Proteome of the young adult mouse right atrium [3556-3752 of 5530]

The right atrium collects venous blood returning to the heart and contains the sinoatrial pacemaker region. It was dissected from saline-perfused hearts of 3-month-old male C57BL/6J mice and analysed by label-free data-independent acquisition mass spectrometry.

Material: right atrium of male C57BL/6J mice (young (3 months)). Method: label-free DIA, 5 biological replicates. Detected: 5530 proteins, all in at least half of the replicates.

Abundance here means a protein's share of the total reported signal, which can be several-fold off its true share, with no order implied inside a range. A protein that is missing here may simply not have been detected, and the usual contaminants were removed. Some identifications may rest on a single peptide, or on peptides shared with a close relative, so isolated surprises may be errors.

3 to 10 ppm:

| Gene | Protein |
| --- | --- |
| Acbd5 | Acyl-CoA-binding domain-containing protein 5 |
| Agap1 | Arf-GAP with GTPase, ANK repeat and PH domain-containing protein 1 |
| Akap8l | A-kinase anchor protein 8-like |
| Ankh | Mineralization regulator ANKH |
| Antxr2 | Anthrax toxin receptor 2 |
| Arap1 | Arf-GAP with Rho-GAP domain, ANK repeat and PH domain-containing protein 1 |
| Arap3 | Arf-GAP with Rho-GAP domain, ANK repeat and PH domain-containing protein 3 |
| Arhgap31 | Rho GTPase-activating protein 31 |
| Arid1a | AT-rich interactive domain-containing protein 1A |
| Arl6 | ADP-ribosylation factor-like protein 6 |
| Armc8 | Armadillo repeat-containing protein 8 |
| Armh3 | Armadillo-like helical domain-containing protein 3 |
| Asap1 | Arf-GAP with SH3 domain, ANK repeat and PH domain-containing protein 1 |
| Azgp1 | Zinc-alpha-2-glycoprotein |
| Bmal1 | Basic helix-loop-helix ARNT-like protein 1 |
| Bnip2 | BCL2/adenovirus E1B 19 kDa protein-interacting protein 2 |
| Bpnt2 | Golgi-resident adenosine 3',5'-bisphosphate 3'-phosphatase |
| C2cd5 | C2 domain-containing protein 5 |
| C5 | Complement C5 |
| C8a | Complement component C8 alpha chain |
| Camk1d | Calcium/calmodulin-dependent protein kinase type 1D |
| Capn5 | Calpain-5 |
| Caskin2 | Caskin-2 |
| Casp7 | Caspase-7 |
| Cbl | E3 ubiquitin-protein ligase CBL |
| Ccdc22 | Coiled-coil domain-containing protein 22 |
| Ccdc6 | Coiled-coil domain-containing protein 6 |
| Ccdc9b | Coiled-coil domain-containing protein 9B |
| Cd5l | CD5 antigen-like |
| Chd8 | Chromodomain-helicase-DNA-binding protein 8 |
| Cnih4 | Protein cornichon homolog 4 |
| Cnpy3 | Protein canopy homolog 3 |
| Col16a1 | Collagen alpha-1(XVI) chain |
| Creld2 | Protein disulfide isomerase Creld2 |
| Cryzl1 | Quinone oxidoreductase-like protein 1 |
| Ctr9 | RNA polymerase-associated protein CTR9 homolog |
| Ctsl | Procathepsin L |
| Cyp2e1 | Cytochrome P450 2E1 |
| Cyria | CYFIP-related Rac1 interactor A |
| Dctn6 | Dynactin subunit 6 |
| Derpc | Decreased expression in renal and prostate cancer protein |
| Dgat2 | Diacylglycerol O-acyltransferase 2 |
| Dhx29 | ATP-dependent RNA helicase DHX29 |
| Dido1 | Death-inducer obliterator 1 |
| Dnaaf10 | Dynein axonemal assembly factor 10 |
| Dnaaf5 | Dynein axonemal assembly factor 5 |
| Dnajc4 | DnaJ homolog subfamily C member 4 |
| Dock6 | Dedicator of cytokinesis protein 6 |
| Dpysl4 | Dihydropyrimidinase-related protein 4 |
| Dyrk1a | Dual specificity tyrosine-phosphorylation-regulated kinase 1A |
| Eefsec | Selenocysteine-specific elongation factor |
| Efnb3 | Ephrin-B3 |
| Eif2b1 | Translation initiation factor eIF2B subunit alpha |
| Elp1 | Elongator complex protein 1 |
| Enpp4 | Bis(5'-adenosyl)-triphosphatase enpp4 |
| Ergic3 | Endoplasmic reticulum-Golgi intermediate compartment protein 3 |
| Exosc8 | Exosome complex component RRP43 |
| Eya3 | Protein phosphatase EYA3 |
| F3 | Tissue factor |
| Fam241b | Protein FAM241B |
| Fer | Tyrosine-protein kinase Fer |
| Fgd5 | FYVE, RhoGEF and PH domain-containing protein 5 |
| Fndc3b | Fibronectin type III domain-containing protein 3B |
| Folr2 | Folate receptor beta |
| Frmd8 | FERM domain-containing protein 8 |
| Fyttd1 | UAP56-interacting factor |
| Fzd7 | Frizzled-7 |
| Gaa | Lysosomal alpha-glucosidase |
| Gak | Cyclin-G-associated kinase |
| Gatad2b | Transcriptional repressor p66-beta |
| Glipr2 | Golgi-associated plant pathogenesis-related protein 1 |
| Gne | Bifunctional UDP-N-acetylglucosamine 2-epimerase/N-acetylmannosamine kinase |
| Gramd4 | GRAM domain-containing protein 4 |
| Grb10 | Growth factor receptor-bound protein 10 |
| Gtf2f2 | General transcription factor IIF subunit 2 |
| Gucy2e | Retinal guanylyl cyclase 1 |
| Hacd1 | Very-long-chain (3R)-3-hydroxyacyl-CoA dehydratase 1 |
| Htra1 | Serine protease HTRA1 |
| Ikbip | Inhibitor of nuclear factor kappa-B kinase-interacting protein |
| Itgb4 | Integrin beta-4 |
| Kdsr | 3-ketodihydrosphingosine reductase |
| Kifc3 | Kinesin-like protein KIFC3 |
| Larp7 | La-related protein 7 |
| Llgl2 | LLGL scribble cell polarity complex component 2 |
| Lpcat1 | Lysophosphatidylcholine acyltransferase 1 |
| Lrrfip1 | Leucine-rich repeat flightless-interacting protein 1 |
| Luc7l | Putative RNA-binding protein Luc7-like 1 |
| Mad2l1 | Mitotic spindle assembly checkpoint protein MAD2A |
| Man2a2 | Alpha-mannosidase 2x |
| Manba | Beta-mannosidase |
| Map1a | Microtubule-associated protein 1A |
| Map3k5 | Mitogen-activated protein kinase kinase kinase 5 |
| Marcksl1 | MARCKS-related protein |
| Mark1 | Serine/threonine-protein kinase MARK1 |
| Mettl9 | Protein-L-histidine N-pros-methyltransferase |
| Mical3 | [F-actin]-monooxygenase MICAL3 |
| Mief1 | Mitochondrial dynamics protein MID51 |
| Mindy2 | Ubiquitin carboxyl-terminal hydrolase MINDY-2 |
| Mndal | Myeloid cell nuclear differentiation antigen-like protein |
| Mon1a | Vacuolar fusion protein MON1 homolog A |
| Mprip | Myosin phosphatase Rho-interacting protein |
| Mrgprf | Mas-related G-protein coupled receptor member F |
| Mrpl23 | Large ribosomal subunit protein uL23m |
| Mrpl55 | Large ribosomal subunit protein mL55 |
| Mrps12 | Small ribosomal subunit protein uS12m |
| Nab2 | NGFI-A-binding protein 2 |
| Napg | Gamma-soluble NSF attachment protein |
| Ndufa4l2 | NADH dehydrogenase [ubiquinone] 1 alpha subcomplex subunit 4-like 2 |
| Nefm | Neurofilament medium polypeptide |
| Nemp1 | Nuclear envelope integral membrane protein 1 |
| Ntmt1 | N-terminal Xaa-Pro-Lys N-methyltransferase 1 |
| Nup188 | Nucleoporin NUP188 |
| Osbpl11 | Oxysterol-binding protein-related protein 11 |
| Oxr1 | Oxidation resistance protein 1 |
| Pamr1 | Inactive serine protease PAMR1 |
| Pank1 | Pantothenate kinase 1 |
| Parn | Poly(A)-specific ribonuclease PARN |
| Pcyox1l | Prenylcysteine oxidase 1-like |
| Pde2a | cGMP-dependent 3',5'-cyclic phosphodiesterase |
| Pex6 | Peroxisomal ATPase PEX6 |
| Phactr4 | Phosphatase and actin regulator 4 |
| Pip4k2b | Phosphatidylinositol 5-phosphate 4-kinase type-2 beta |
| Pip4k2c | Phosphatidylinositol 5-phosphate 4-kinase type-2 gamma |
| Plxna1 | Plexin-A1 |
| Polb | DNA polymerase beta |
| Ppm1b | Protein phosphatase 1B |
| Ppp4c | Serine/threonine-protein phosphatase 4 catalytic subunit |
| Prkar2b | cAMP-dependent protein kinase type II-beta regulatory subunit |
| Prmt5 | Protein arginine N-methyltransferase 5 |
| Prorsd1 | Prolyl-tRNA synthetase associated domain-containing protein 1 |
| Pten | Phosphatidylinositol 3,4,5-trisphosphate 3-phosphatase and dual-specificity protein phosphatase PTEN |
| Ptpn12 | Tyrosine-protein phosphatase non-receptor type 12 |
| Ptpn6 | Tyrosine-protein phosphatase non-receptor type 6 |
| Ptpn9 | Tyrosine-protein phosphatase non-receptor type 9 |
| Q8C5K5 | Uncharacterized protein CXorf38 homolog |
| Q99KU6 | Bombesin receptor-activated protein C6orf89 homolog |
| Q9CWB7 | Glutaredoxin-like protein C5orf63 homolog |
| Rab13 | Ras-related protein Rab-13 |
| Rab6b | Ras-related protein Rab-6B |
| Rabgef1 | Rab5 GDP/GTP exchange factor |
| Rbm17 | Splicing factor 45 |
| Reck | Reversion-inducing cysteine-rich protein with Kazal motifs |
| Ripor1 | Rho family-interacting cell polarization regulator 1 |
| Rnh1 | Ribonuclease inhibitor |
| Rpia | Ribose-5-phosphate isomerase |
| Rps6ka5 | Ribosomal protein S6 kinase alpha-5 |
| Rrm1 | Ribonucleoside-diphosphate reductase large subunit |
| Samd4a | Protein Smaug homolog 1 |
| Sardh | Sarcosine dehydrogenase, mitochondrial |
| Sidt2 | SID1 transmembrane family member 2 |
| Skp1 | S-phase kinase-associated protein 1 |
| Slc25a16 | Solute carrier family 25 member 16 |
| Slc7a5 | Large neutral amino acids transporter small subunit 1 |
| Smad1 | Mothers against decapentaplegic homolog 1 |
| Smco1 | Single-pass membrane and coiled-coil domain-containing protein 1 |
| Smcr8 | Guanine nucleotide exchange protein SMCR8 |
| Snx21 | Sorting nexin-21 |
| Spart | Spartin |
| Srsf9 | Serine/arginine-rich splicing factor 9 |
| Stambp | STAM-binding protein |
| Stxbp2 | Syntaxin-binding protein 2 |
| Syne2 | Nesprin-2 |
| Syne3 | Nesprin-3 |
| Tarbp2 | RISC-loading complex subunit TARBP2 |
| Tcaf2 | TRPM8 channel-associated factor 2 |
| Tfb2m | Dimethyladenosine transferase 2, mitochondrial |
| Tfip11 | Tuftelin-interacting protein 11 |
| Tk2 | Thymidine kinase 2, mitochondrial |
| Tmco1 | Calcium load-activated calcium channel |
| Tnc | Tenascin |
| Top3b | DNA topoisomerase 3-beta-1 |
| Tor3a | Torsin-3A |
| Tp53bp1 | TP53-binding protein 1 |
| Tpm3 | Tropomyosin alpha-3 chain |
| Traf6 | TNF receptor-associated factor 6 |
| Trip6 | Thyroid receptor-interacting protein 6 |
| Tsc22d4 | TSC22 domain family protein 4 |
| Tspan31 | Tetraspanin-31 |
| Ttl | Tubulin--tyrosine ligase |
| Tubb2b | Tubulin beta-2B chain |
| Txnip | Thioredoxin-interacting protein |
| Uap1l1 | UDP-N-acetylhexosamine pyrophosphorylase-like protein 1 |
| Ubr1 | E3 ubiquitin-protein ligase UBR1 |
| Uevld | Ubiquitin-conjugating enzyme E2 variant 3 |
| Ulk3 | Serine/threonine-protein kinase ULK3 |
| Umps | Uridine 5'-monophosphate synthase |
| Upp1 | Uridine phosphorylase 1 |
| Usp25 | Ubiquitin carboxyl-terminal hydrolase 25 |
| Vps26c | Vacuolar protein sorting-associated protein 26C |
| Vps52 | Vacuolar protein sorting-associated protein 52 homolog |
| Vps53 | Vacuolar protein sorting-associated protein 53 homolog |
| Wbp11 | WW domain-binding protein 11 |
| Wdr5 | WD repeat-containing protein 5 |
| Wdr7 | WD repeat-containing protein 7 |
| Wdr91 | WD repeat-containing protein 91 |
| Xrcc6 | X-ray repair cross-complementing protein 6 |
| Zc3hav1 | Zinc finger CCCH-type antiviral protein 1 |